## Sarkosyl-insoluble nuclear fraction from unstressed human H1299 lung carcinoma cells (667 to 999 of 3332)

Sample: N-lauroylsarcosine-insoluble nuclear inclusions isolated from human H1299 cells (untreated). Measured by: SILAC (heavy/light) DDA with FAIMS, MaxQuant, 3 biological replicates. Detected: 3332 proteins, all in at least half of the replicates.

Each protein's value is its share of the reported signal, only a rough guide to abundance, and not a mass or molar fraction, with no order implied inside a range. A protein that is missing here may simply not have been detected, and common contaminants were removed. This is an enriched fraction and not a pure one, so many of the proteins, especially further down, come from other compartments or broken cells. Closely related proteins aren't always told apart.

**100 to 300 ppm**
gene	accession	protein	annotated in
AHCTF1	Q8WYP5	Protein ELYS	cytoplasm and nucleus
ANXA6	P08133	Annexin A6	cytoplasm and melanosome
ARPC1B	C9K057	Actin related protein 2/3 complex subunit 1B	
ARPC3	O15145	Actin-related protein 2/3 complex subunit 3	cytoplasm and cytoskeleton
ASPM	Q8IZT6	Abnormal spindle-like microcephaly-associated protein	cytoplasm and cytoskeleton
BRAT1	Q6PJG6	Integrator complex assembly factor BRAT1	nucleus and cytoplasm
BYSL	Q13895	Bystin	cytoplasm and nucleus
CAPN1	P07384	Calpain-1 catalytic subunit	cytoplasm and cell membrane
COPS6	Q7L5N1	COP9 signalosome complex subunit 6	nucleus and cytoplasm
CSDE1	O75534	Cold shock domain-containing protein E1	cytoplasm and stress granule
DCTN1	Q14203	Dynactin subunit 1	cytoplasm and cytoskeleton
DECR1	Q16698	2,4-dienoyl-CoA reductase [(3E)-enoyl-CoA-producing], mitochondrial	mitochondrion
EIF3L	Q9Y262	Eukaryotic translation initiation factor 3 subunit L	cytoplasm
FAM120A	Q9NZB2	Constitutive coactivator of PPAR-gamma-like protein 1	cytoplasm and cell membrane
FARSA	Q9Y285	Phenylalanine--tRNA ligase alpha subunit	cytoplasm
GNG12	Q9UBI6	Guanine nucleotide-binding protein G(I)/G(S)/G(O) subunit gamma-12	cell membrane
HSD17B4	P51659	Peroxisomal multifunctional enzyme type 2	peroxisome
KIF2A	O00139	Kinesin-like protein KIF2A	cytoplasm and cytoskeleton
LETM1	O95202	Mitochondrial proton/calcium exchanger protein	mitochondrion
MLF2	Q15773	Myeloid leukemia factor 2	cytoplasm and nucleus
MTHFD1L	Q6UB35	Monofunctional C1-tetrahydrofolate synthase, mitochondrial	mitochondrion
NCAPD2	Q15021	Condensin complex subunit 1	nucleus and cytoplasm
NOL11	Q9H8H0	Nucleolar protein 11	nucleus and nucleolus
PARP4	Q9UKK3	Protein mono-ADP-ribosyltransferase PARP4	cytoplasm and nucleus
PDHB	P11177	Pyruvate dehydrogenase E1 component subunit beta, mitochondrial	mitochondrion
PIK3C2A	O00443	Phosphatidylinositol 4-phosphate 3-kinase C2 domain-containing subunit alpha	cell membrane and cytoplasmic vesicle
PPP1CA	P62136	Serine/threonine-protein phosphatase PP1-alpha catalytic subunit	cytoplasm and nucleus
PRPF3	O43395	U4/U6 small nuclear ribonucleoprotein Prp3	nucleus
RPL38	P63173	Large ribosomal subunit protein eL38	cytoplasm
RPN1	P04843	Dolichyl-diphosphooligosaccharide--protein glycosyltransferase subunit 1	endoplasmic reticulum and melanosome
RSBN1L	Q6PCB5	Lysine-specific demethylase RSBN1L	nucleus
SF3B2	Q13435	Splicing factor 3B subunit 2	nucleus
SMPD4	Q9NXE4	Sphingomyelin phosphodiesterase 4	endoplasmic reticulum and Golgi
SRPK1	Q96SB4	SRSF protein kinase 1	cytoplasm and nucleus
TBL2	Q9Y4P3	Transducin beta-like protein 2	
UBTF	P17480	Nucleolar transcription factor 1	nucleus and nucleolus
URGCP	Q8TCY9	Up-regulator of cell proliferation	cytoplasm and nucleus
YTHDC1	Q96MU7	YTH domain-containing protein 1	nucleus

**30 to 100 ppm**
gene	accession	protein name	annotated in
ABCE1	P61221	ATP-binding cassette sub-family E member 1	cytoplasm and mitochondrion
ACAA2	P42765	3-ketoacyl-CoA thiolase, mitochondrial	mitochondrion
ACADVL	P49748	Very long-chain specific acyl-CoA dehydrogenase, mitochondrial	mitochondrion
ACAT2	Q9BWD1	Acetyl-CoA acetyltransferase, cytosolic	cytoplasm and cytosol
ACSL3	O95573	Fatty acid CoA ligase Acsl3	mitochondrion and peroxisome
ACTR1A	P61163	Alpha-centractin	cytoplasm and cytoskeleton
ACTR2	P61160	Actin-related protein 2	cytoplasm and cytoskeleton
ACTR3	P61158	Actin-related protein 3	cytoplasm and cytoskeleton
AGPS	O00116	Alkyldihydroxyacetonephosphate synthase, peroxisomal	peroxisome
AHDC1	Q5TGY3	Transcription factor Gibbin	nucleus and chromosome
AHNAK2	Q8IVF2	Protein AHNAK2	nucleus
AHSA1	O95433	Activator of 90 kDa heat shock protein ATPase homolog 1	cytoplasm and cytosol
AKAP8	O43823	A-kinase anchor protein 8	nucleus and nucleolus
ALMS1	Q8TCU4	Centrosome-associated protein ALMS1	cytoplasm and cytoskeleton
ALYREF	Q86V81	THO complex subunit 4	nucleus and cytoplasm
ANLN	Q9NQW6	Anillin	nucleus and cytoplasm
AP3B1	O00203	AP-3 complex subunit beta-1	cytoplasmic vesicle and clathrin-coated vesicle membrane
AP3M1	Q9Y2T2	AP-3 complex subunit mu-1	Golgi and cytoplasmic vesicle membrane
AP5Z1	O43299	AP-5 complex subunit zeta-1	cytoplasm and nucleus
APRT	P07741	Adenine phosphoribosyltransferase	cytoplasm
ARCN1	P48444	Coatomer subunit delta	cytoplasm and Golgi
ARHGEF1	Q92888	Rho guanine nucleotide exchange factor 1	cytoplasm and membrane
ARHGEF40	Q8TER5	Rho guanine nucleotide exchange factor 40	cytoplasm
ATAD3B	Q5T9A4	ATPase family AAA domain-containing protein 3B	mitochondrion
ATIC	P31939	Bifunctional purine biosynthesis protein ATIC	cytoplasm and cytosol
ATP1A1/ATP1A3	P05023	Sodium/potassium-transporting ATPase subunit alpha-1	cell membrane and basolateral cell membrane
ATP6V1A	P38606	V-type proton ATPase catalytic subunit A	cytoplasm and cytosol
ATRIP	Q8WXE1	ATR-interacting protein	nucleus
AUP1	Q9Y679	Lipid droplet-regulating VLDL assembly factor AUP1	endoplasmic reticulum and lipid droplet
BANF1	O75531	Barrier-to-autointegration factor	nucleus and chromosome
BLM	P54132	RecQ-like DNA helicase BLM	nucleus
BSG	P35613	Basigin	melanosome and cell membrane
C11orf98	E9PRG8	Uncharacterized protein C11orf98	
C1QBP	Q07021	Complement component 1 Q subcomponent-binding protein, mitochondrial	mitochondrion and nucleus
CALCOCO2	Q13137	Calcium-binding and coiled-coil domain-containing protein 2	cytoplasm and perinuclear region
CALR	P27797	Calreticulin	endoplasmic reticulum and cytoplasm
CAP1	Q01518	Adenylyl cyclase-associated protein 1	cell membrane
CAPNS1	P04632	Calpain small subunit 1	cytoplasm and cell membrane
CAV2	P51636	Caveolin-2	nucleus and cytoplasm
CBX3	Q13185	Chromobox protein homolog 3	nucleus
CBX5	P45973	Chromobox protein homolog 5	nucleus and chromosome
CCDC59	Q9P031	Thyroid transcription factor 1-associated protein 26	nucleus
CCN1	O00622	CCN family member 1	secreted
CCT5	P48643	T-complex protein 1 subunit epsilon	cytoplasm and cytoskeleton
CDK11B/CDK11A	P21127	Cyclin-dependent kinase 11B	cytoplasm and nucleus
CDK9	P50750	Cyclin-dependent kinase 9	nucleus and cytoplasm
CEP295	Q9C0D2	Centrosomal protein of 295 kDa	cytoplasm and cytoskeleton
CEP57	Q86XR8	Centrosomal protein of 57 kDa	nucleus and cytoplasm
CHD2	O14647	Chromodomain-helicase-DNA-binding protein 2	nucleus
CHLSN	Q9BRJ6	Protein cholesin	secreted
CKB	P12277	Creatine kinase B-type	cytoplasm and cytosol
COIL	P38432	Coilin	nucleus and cajal body
COPB1	P53618	Coatomer subunit beta	cytoplasm and Golgi
CORO1B	Q9BR76	Coronin-1B	cytoplasm and cytoskeleton
COTL1	Q14019	Coactosin-like protein	cytoplasm and cytoskeleton
CTAG1A	P78358	Cancer/testis antigen 1	cytoplasm
CTNND1	O60716	Catenin delta-1	cell junction and adherens junction
CTPS1	P17812	CTP synthase 1	cytoplasm and cytosol
DCTN4	Q9UJW0	Dynactin subunit 4	cytoplasm and cytoskeleton
DDB1	Q16531	DNA damage-binding protein 1	cytoplasm and nucleus
DDOST	P39656	Dolichyl-diphosphooligosaccharide--protein glycosyltransferase 48 kDa subunit	endoplasmic reticulum
DDX23	Q9BUQ8	Probable ATP-dependent RNA helicase DDX23	nucleus and chromosome
DDX6	P26196	Probable ATP-dependent RNA helicase DDX6	cytoplasm and p-body
DEDD2	Q8WXF8	DNA-binding death effector domain-containing protein 2	nucleus and nucleolus
DHX16	O60231	Pre-mRNA-splicing factor ATP-dependent RNA helicase DHX16	nucleus and nucleoplasm
DHX37	Q8IY37	Probable ATP-dependent RNA helicase DHX37	nucleus and nucleolus
DIS3	Q9Y2L1	Exosome complex exonuclease RRP44	cytoplasm and nucleus
DLST	P36957	Dihydrolipoyllysine-residue succinyltransferase component of 2-oxoglutarate dehydrogenase complex, mitochondrial	mitochondrion and nucleus
DNAJB1	P25685	DnaJ homolog subfamily B member 1	cytoplasm and nucleus
DNM2	P50570	Dynamin-2	cytoplasm and cytoskeleton
DNMT1	P26358	DNA (cytosine-5)-methyltransferase 1	nucleus
DPM1	O60762	Dolichol-phosphate mannosyltransferase subunit 1	endoplasmic reticulum
DPYSL2	Q16555	Dihydropyrimidinase-related protein 2	cytoplasm and cytosol
DYNC1I2	Q13409	Cytoplasmic dynein 1 intermediate chain 2	cytoplasm and cytoskeleton
ECH1	Q13011	Delta(3,5)-Delta(2,4)-dienoyl-CoA isomerase, mitochondrial	mitochondrion and peroxisome
EEF1B2	P24534	Elongation factor 1-beta	
EHD1	Q9H4M9	EH domain-containing protein 1	recycling endosome membrane and early endosome membrane
EIF3K	Q9UBQ5	Eukaryotic translation initiation factor 3 subunit K	nucleus and cytoplasm
EIF4G1	Q04637	Eukaryotic translation initiation factor 4 gamma 1	cytoplasm and nucleus
EIF4H	Q15056	Eukaryotic translation initiation factor 4H	cytoplasm and perinuclear region
ELOB	Q15370	Elongin-B	nucleus
ELOC	Q15369	Elongin-C	nucleus
ELP1	O95163	Elongator complex protein 1	cytoplasm and nucleus
ESYT1	Q9BSJ8	Extended synaptotagmin-1	endoplasmic reticulum and cell membrane
ETFB	P38117	Electron transfer flavoprotein subunit beta	mitochondrion
FAF1	Q9UNN5	FAS-associated factor 1	nucleus
FDFT1	P37268	Squalene synthase	endoplasmic reticulum
FLOT1	O75955	Flotillin-1	cell membrane and endosome
FRYL	O94915	Protein furry homolog-like	
FTL	P02792	Ferritin light chain	cytoplasmic vesicle and autophagosome
FUBP3	Q96I24	Far upstream element-binding protein 3	nucleus
FXR2	P51116	RNA-binding protein FXR2	cytoplasm and cytoplasmic ribonucleoprotein granule
GATD3	P0DPI2	Glutamine amidotransferase-like class 1 domain-containing protein 3, mitochondrial	mitochondrion
GLO1	Q04760	Lactoylglutathione lyase	
GMPS	P49915	GMP synthase [glutamine-hydrolyzing]	cytoplasm and cytosol
GNA11	P29992	Guanine nucleotide-binding protein subunit alpha-11	cell membrane and cytoplasm
GOPC	Q9HD26	Golgi-associated PDZ and coiled-coil motif-containing protein	cytoplasm and Golgi
GPATCH4	Q5T3I0	G patch domain-containing protein 4	
GSN	P06396	Gelsolin	cytoplasm and cytoskeleton
GUF1	Q8N442	Translation factor GUF1, mitochondrial	mitochondrion
GYG1	P46976	Glycogenin-1	cytoplasm and nucleus
H1-10	Q92522	Histone H1.10	nucleus and chromosome
HDAC1	Q13547	Histone deacetylase 1	nucleus
HDAC2	Q92769	Histone deacetylase 2	nucleus and cytoplasm
HDLBP	Q00341	Vigilin	cytoplasm and nucleus
HJURP	Q8NCD3	Holliday junction recognition protein	nucleus and nucleolus
HMGCR	P04035	3-hydroxy-3-methylglutaryl-coenzyme A reductase	endoplasmic reticulum and peroxisome
HNRNPDL	O14979	Heterogeneous nuclear ribonucleoprotein D-like	nucleus and cytoplasm
HSD17B11	Q8NBQ5	Estradiol 17-beta-dehydrogenase 11	endoplasmic reticulum and lipid droplet
HSPE1	P61604	10 kDa heat shock protein, mitochondrial	mitochondrion
IDH3A	P50213	Isocitrate dehydrogenase [NAD] subunit alpha, mitochondrial	mitochondrion
IDH3B	O43837	Isocitrate dehydrogenase [NAD] subunit beta, mitochondrial	mitochondrion
IER3	Q5ST79	Immediate early response 3	
IPO4	Q8TEX9	Importin-4	cytoplasm and nucleus
IPO7	O95373	Importin-7	cytoplasm and nucleus
ITGB1	P05556	Integrin beta-1	cell membrane and cell projection
KEAP1	Q14145	Kelch-like ECH-associated protein 1	cytoplasm and nucleus
KHDRBS1	Q07666	KH domain-containing, RNA-binding, signal transduction-associated protein 1	nucleus and cytoplasm
KIF20A	O95235	Kinesin-like protein KIF20A	Golgi and cytoplasm
KIF21A	Q7Z4S6	Kinesin-like protein KIF21A	cytoplasm and cytoskeleton
KIF5B	P33176	Kinesin-1 heavy chain	cytoplasm and cytoskeleton
KLC1	Q07866	Kinesin light chain 1	cell projection and growth cone
KLHL20	Q9Y2M5	Kelch-like protein 20	cytoplasm and perinuclear region
LONP1	P36776	Lon protease homolog, mitochondrial	mitochondrion
LSG1	Q9H089	Large subunit GTPase 1 homolog	cytoplasm and endoplasmic reticulum
MAEA	Q7L5Y9	E3 ubiquitin-protein transferase MAEA	cytoplasm and nucleus
MAP1LC3B/MAP1LC3B2/MAP1LC3A	Q9GZQ8	Microtubule-associated protein 1 light chain 3 beta	cytoplasmic vesicle and autophagosome membrane
MAP4K4	O95819	Mitogen-activated protein kinase kinase kinase kinase 4	cytoplasm
MAPRE1	Q15691	Microtubule-associated protein RP/EB family member 1	cytoplasm and cytoskeleton
MCM2	P49736	DNA replication licensing factor MCM2	nucleus and chromosome
MCM3	P25205	DNA replication licensing factor MCM3	nucleus and chromosome
MCM3AP	O60318	Germinal-center associated nuclear protein	nucleus and nuclear pore complex
MCM6	Q14566	DNA replication licensing factor MCM6	nucleus and chromosome
MCU	Q8NE86	Calcium uniporter protein, mitochondrial	mitochondrion
MDN1	Q9NU22	Midasin	nucleus and nucleolus
MEIOC	A2RUB1	Meiosis-specific coiled-coil domain-containing protein MEIOC	cytoplasm and nucleus
MKI67	P46013	Proliferation marker protein Ki-67	chromosome and nucleus
MME	P08473	Neprilysin	cell membrane
MMS19	Q96T76	MMS19 nucleotide excision repair protein homolog	nucleus and cytoplasm
MRPS2	Q9Y399	Small ribosomal subunit protein uS2m	mitochondrion
MRPS27	Q92552	Small ribosomal subunit protein mS27	cytoplasm and mitochondrion
MRPS5	P82675	Small ribosomal subunit protein uS5m	mitochondrion
MTCH2	Q9Y6C9	Mitochondrial carrier homolog 2	mitochondrion
MVD	P53602	Diphosphomevalonate decarboxylase	cytoplasm
MYC	P01106	Myc proto-oncogene protein	nucleus and nucleoplasm
MYO5A	Q9Y4I1	Unconventional myosin-Va	
NACA	Q13765	Nascent polypeptide-associated complex subunit alpha	cytoplasm and nucleus
NARS1	O43776	Asparagine--tRNA ligase, cytoplasmic	cytoplasm
NCOA5	Q9HCD5	Nuclear receptor coactivator 5	nucleus
NDUFA10	O95299	NADH dehydrogenase [ubiquinone] 1 alpha subcomplex subunit 10, mitochondrial	mitochondrion
NDUFA13	Q9P0J0	NADH dehydrogenase [ubiquinone] 1 alpha subcomplex subunit 13	mitochondrion and nucleus
NDUFA9	Q16795	NADH dehydrogenase [ubiquinone] 1 alpha subcomplex subunit 9, mitochondrial	mitochondrion
NEK9	Q8TD19	Serine/threonine-protein kinase Nek9	cytoplasm and nucleus
NFS1	Q9Y697	Cysteine desulfurase	mitochondrion and cytoplasm
NFXL1	Q6ZNB6	NF-X1-type zinc finger protein NFXL1	membrane
NIBAN2	Q96TA1	Protein Niban 2	cytoplasm and cytosol
NIP7	Q9Y221	60S ribosome subunit biogenesis protein NIP7 homolog	nucleus and nucleolus
NOLC1	Q14978	Nucleolar and coiled-body phosphoprotein 1	nucleus and nucleolus
NOM1	Q5C9Z4	Nucleolar MIF4G domain-containing protein 1	nucleus and nucleolus
NSUN5	Q96P11	28S rRNA (cytosine-C(5))-methyltransferase	nucleus and nucleolus
NUDT19	A8MXV4	Acyl-coenzyme A diphosphatase NUDT19	peroxisome
NUP107	P57740	Nuclear pore complex protein Nup107	nucleus and nuclear pore complex
NUP210	Q8TEM1	Nuclear pore membrane glycoprotein 210	nucleus and nuclear pore complex
NUP54	Q7Z3B4	Nucleoporin p54	nucleus and nuclear pore complex
NUP93	Q8N1F7	Nuclear pore complex protein Nup93	nucleus and nuclear pore complex
NUP98	P52948	Nuclear pore complex protein Nup98-Nup96	nucleus and nuclear pore complex
NXF1	Q9UBU9	Nuclear RNA export factor 1	nucleus and nucleoplasm
ORC1	Q13415	Origin recognition complex subunit 1	nucleus
PAF1	Q8N7H5	RNA polymerase II-associated factor 1 homolog	nucleus
PAICS	P22234	Bifunctional phosphoribosylaminoimidazole carboxylase/phosphoribosylaminoimidazole succinocarboxamide synthetase	
PARK7	Q99497	Parkinson disease protein 7	cell membrane and cytoplasm
PARN	O95453	Poly(A)-specific ribonuclease PARN	nucleus and cytoplasm
PCK2	Q16822	Phosphoenolpyruvate carboxykinase [GTP], mitochondrial	mitochondrion
PCM1	Q15154	Pericentriolar material 1 protein	cytoplasm and cytoskeleton
PDIA6	Q15084	Protein disulfide-isomerase A6	endoplasmic reticulum and cell membrane
PDLIM7	Q9NR12	PDZ and LIM domain protein 7	cytoplasm and cytoskeleton
PFN2	C9J0J7	Profilin	
PKP4	Q99569	Plakophilin-4	cell junction and desmosome
PLEKHA5	Q9HAU0	Pleckstrin homology domain-containing family A member 5	cytoplasm
PLK1	P53350	Serine/threonine-protein kinase PLK1	nucleus and chromosome
PLRG1	O43660	Pleiotropic regulator 1	nucleus
PML	P29590	Protein PML	nucleus and nucleoplasm
POLR2C	P19387	DNA-directed RNA polymerase II subunit RPB3	nucleus
POLR2E	P19388	DNA-directed RNA polymerases I, II, and III subunit RPABC1	nucleus and nucleolus
POP4	O95707	Ribonuclease P protein subunit p29	nucleus and nucleolus
PPP1R13L	Q8WUF5	RelA-associated inhibitor	cytoplasm and nucleus
PPP2CB/PPP2CA	P62714	Serine/threonine-protein phosphatase 2A catalytic subunit beta isoform	cytoplasm and nucleus
PRC1	O43663	Protein regulator of cytokinesis 1	nucleus and cytoplasm
PRDX5	P30044	Peroxiredoxin-5, mitochondrial	mitochondrion and cytoplasm
PSMC3	P17980	26S proteasome regulatory subunit 6A	cytoplasm and nucleus
PURB	Q96QR8	Transcriptional regulator protein Pur-beta	nucleus
QARS1	P47897	Glutamine--tRNA ligase	cytoplasm and cytosol
RAB10	P61026	Ras-related protein Rab-10	cytoplasmic vesicle membrane and Golgi
RAB32	Q13637	Ras-related protein Rab-32	mitochondrion and cytoplasmic vesicle
RAB35	Q15286	Ras-related protein Rab-35	cell membrane and membrane
RAB5B	P61020	Ras-related protein Rab-5B	cell membrane and early endosome membrane
RABGEF1	Q9UJ41	Rab5 GDP/GTP exchange factor	cytoplasm and early endosome
RAC1/RAC3/RAC2	P63000	Ras-related C3 botulinum toxin substrate 1	cell membrane and melanosome
RANBP1	P43487	Ran-specific GTPase-activating protein	
RANGAP1	P46060	Ran GTPase-activating protein 1	cytoplasm and nucleus
RBBP4	Q09028	Histone-binding protein RBBP4	nucleus and chromosome
RBFOX2	O43251	RNA binding protein fox-1 homolog 2	nucleus and cytoplasm
RCN1	Q15293	Reticulocalbin-1	endoplasmic reticulum
RECQL	P46063	ATP-dependent DNA helicase Q1	nucleus
RHEB	Q15382	GTP-binding protein Rheb	endomembrane system and lysosome
RNF213	Q63HN8	E3 ubiquitin-protein ligase RNF213	cytoplasm and cytosol
RNH1	P13489	Ribonuclease inhibitor	cytoplasm and nucleus
RPL30	P62888	Large ribosomal subunit protein eL30	cytoplasm
RPL31	P62899	Large ribosomal subunit protein eL31	cytoplasm
RPS21	P63220	Small ribosomal subunit protein eS21	cytoplasm and cytosol
RPS23	P62266	Small ribosomal subunit protein uS12	cytoplasm and cytosol
RPS24	P62847	Small ribosomal subunit protein eS24	cytoplasm and nucleus
RRP1	P56182	Ribosomal RNA processing protein 1 homolog A	nucleus and nucleolus
RRP8	O43159	Ribosomal RNA-processing protein 8	nucleus and nucleolus
RTN4	Q9NQC3	Reticulon-4	endoplasmic reticulum and cell membrane
RUSC2	Q8N2Y8	AP-4 complex accessory subunit RUSC2	cytoplasm and cytosol
RUVBL1	Q9Y265	RuvB-like 1	nucleus and nucleoplasm
RUVBL2	Q9Y230	RuvB-like 2	nucleus and nucleoplasm
S100A11	P31949	Protein S100-A11	cytoplasm and nucleus
S100A9	P06702	Protein S100-A9	secreted and cytoplasm
SAMHD1	Q9Y3Z3	Deoxynucleoside triphosphate triphosphohydrolase SAMHD1	nucleus and chromosome
SAP18	O00422	Histone deacetylase complex subunit SAP18	nucleus and cytoplasm
SEC16A	O15027	Protein transport protein Sec16A	endoplasmic reticulum and Golgi
SENP3	Q9H4L4	Sentrin-specific protease 3	nucleus and nucleolus
SEPTIN2	Q15019	Septin-2	cytoplasm and cytoskeleton
SERPINH1	P50454	Serpin H1	endoplasmic reticulum
SET/SETSIP	Q01105	Protein SET	cytoplasm and cytosol
SF3A3	Q12874	Splicing factor 3A subunit 3	nucleus
SF3B3	Q15393	Splicing factor 3B subunit 3	nucleus
SFXN1	Q9H9B4	Sideroflexin-1	mitochondrion
SHCBP1	Q8NEM2	SHC SH2 domain-binding protein 1	midbody and cytoplasm
SIPA1L1	O43166	Signal-induced proliferation-associated 1-like protein 1	cytoplasm and cytoskeleton
SLIRP	Q9GZT3	SRA stem-loop-interacting RNA-binding protein, mitochondrial	mitochondrion and nucleus
SLU7	O95391	Pre-mRNA-splicing factor SLU7	nucleus and cytoplasm
SMARCA1	P28370	SWI/SNF-related matrix-associated actin-dependent regulator of chromatin subfamily A member 1	nucleus and chromosome
SMARCA2	P51531	SWI/SNF-related matrix-associated actin-dependent regulator of chromatin subfamily A member 2	nucleus
SMC3	Q9UQE7	Structural maintenance of chromosomes protein 3	nucleus and chromosome
SMC5	Q8IY18	Structural maintenance of chromosomes protein 5	nucleus and chromosome
SMG1	H3BVE0		
SMG9	Q9H0W8	Nonsense-mediated mRNA decay factor SMG9	
SNRPA1	P09661	U2 small nuclear ribonucleoprotein A'	nucleus
SNRPF	P62306	Small nuclear ribonucleoprotein F	cytoplasm and cytosol
SNRPN/SNRPB	P63162	Small nuclear ribonucleoprotein-associated protein N	nucleus
SNX3	O60493	Sorting nexin-3	early endosome and cytoplasmic vesicle
SNX9	Q9Y5X1	Sorting nexin-9	cytoplasmic vesicle membrane and cell membrane
SPOUT1	Q5T280	28S rRNA (uridine-N(3))-methyltransferase	cytoplasm and cytoskeleton
SPTBN1	Q01082	Spectrin beta chain, non-erythrocytic 1	cytoplasm and cytoskeleton
SRBD1	Q8N5C6	S1 RNA-binding domain-containing protein 1	
SRP72	O76094	Signal recognition particle subunit SRP72	cytoplasm and endoplasmic reticulum
SRRT	Q9BXP5	Serrate RNA effector molecule homolog	nucleus and nucleoplasm
STAT1	P42224	Signal transducer and activator of transcription 1-alpha/beta	cytoplasm and nucleus
STRAP	Q9Y3F4	Serine-threonine kinase receptor-associated protein	cytoplasm and nucleus
SUB1	P53999	Activated RNA polymerase II transcriptional coactivator p15	nucleus
SYNM	O15061	Synemin	cytoplasm and cytoskeleton
TARDBP	Q13148	TAR DNA-binding protein 43	nucleus and cytoplasm
TBRG4	Q969Z0	FAST kinase domain-containing protein 4	mitochondrion
TELO2	Q9Y4R8	Telomere length regulation protein TEL2 homolog	cytoplasm and membrane
TEX10	Q9NXF1	Testis-expressed protein 10	nucleus and nucleoplasm
TFAM	Q00059	Transcription factor A, mitochondrial	mitochondrion
TIMM44	O43615	Mitochondrial import inner membrane translocase subunit TIM44	mitochondrion
TMEM33	P57088	Transmembrane protein 33	endoplasmic reticulum and melanosome
TOR4A	Q9NXH8	Torsin-4A	membrane
TRA2A	Q13595	Transformer-2 protein homolog alpha	nucleus
TRIM41	Q8WV44	E3 ubiquitin-protein ligase TRIM41	cytoplasm and nucleus
TRMT112	Q9UI30	Multifunctional methyltransferase subunit TRM112-like protein	nucleus and nucleoplasm
U2AF2	P26368	Splicing factor U2AF 65 kDa subunit	nucleus
UAP1	Q16222	UDP-N-acetylhexosamine pyrophosphorylase	cytoplasm and cytosol
UPP1	Q16831	Uridine phosphorylase 1	
UQCRC2	P22695	Cytochrome b-c1 complex subunit 2, mitochondrial	mitochondrion
USP14	P54578	Ubiquitin carboxyl-terminal hydrolase 14	cytoplasm and cell membrane
USP24	Q9UPU5	Ubiquitin carboxyl-terminal hydrolase 24	
USP54	A0A7P0T9K1	ubiquitinyl hydrolase 1	
USP9X	Q93008	Ubiquitin carboxyl-terminal hydrolase 9X	cytoplasm and cytosol
UTRN	P46939	Utrophin	postsynaptic cell membrane and cytoplasm
VASP	P50552	Vasodilator-stimulated phosphoprotein	cytoplasm and cytoskeleton
VCL	P18206	Vinculin	cell membrane and cell junction
VCPIP1	Q96JH7	Deubiquitinating protein VCPIP1	nucleus and cytoplasm
VPS35	Q96QK1	Vacuolar protein sorting-associated protein 35	cytoplasm and membrane
WASHC4	Q2M389	WASH complex subunit 4	early endosome
WDR12	Q9GZL7	Ribosome biogenesis protein WDR12	nucleus and nucleolus
WDR18	Q9BV38	WD repeat-containing protein 18	nucleus and nucleolus
WDR33	Q9C0J8	pre-mRNA 3' end processing protein WDR33	nucleus
WDR59	Q6PJI9	GATOR2 complex protein WDR59	lysosome
WDR62	O43379	WD repeat-containing protein 62	nucleus and cytoplasm
XAB2	Q9HCS7	Pre-mRNA-splicing factor SYF1	nucleus
YARS1	P54577	Tyrosine--tRNA ligase, cytoplasmic	cytoplasm and nucleus
YARS2	Q9Y2Z4	Tyrosine--tRNA ligase, mitochondrial	mitochondrion
YBX3	P16989	Y-box-binding protein 3	cytoplasm and nucleus
YLPM1	P49750	YLP motif-containing protein 1	nucleus
YTHDF3	Q7Z739	YTH domain-containing family protein 3	cytoplasm and cytosol
YWHAH	Q04917	14-3-3 protein eta	
ZBTB11	O95625	Zinc finger and BTB domain-containing protein 11	nucleus and nucleolus
ZMYND11	Q15326	Zinc finger MYND domain-containing protein 11	nucleus and chromosome
ZNF280C	Q8ND82	Zinc finger protein 280C	nucleus
ZNF574	Q6ZN55	Zinc finger protein 574	nucleus